# Felis catus COL4A1 – Collagen type IV alpha 1 chain

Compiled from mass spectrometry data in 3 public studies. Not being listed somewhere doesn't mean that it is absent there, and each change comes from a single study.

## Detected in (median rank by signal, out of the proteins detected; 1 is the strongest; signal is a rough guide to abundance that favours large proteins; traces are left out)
• connective tissue	rank 11 of 1800 (1 study)
• adipose tissue	rank 110 of 350 (1 study)
• skeletal muscle	rank 350 of 2100 (1 study)
• brain	rank 900 of 1300 (1 study)

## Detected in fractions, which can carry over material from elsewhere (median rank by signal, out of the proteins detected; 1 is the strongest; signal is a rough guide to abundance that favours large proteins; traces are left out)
• kidney, amyloid fibril extract	rank 85 of 390 (1 study)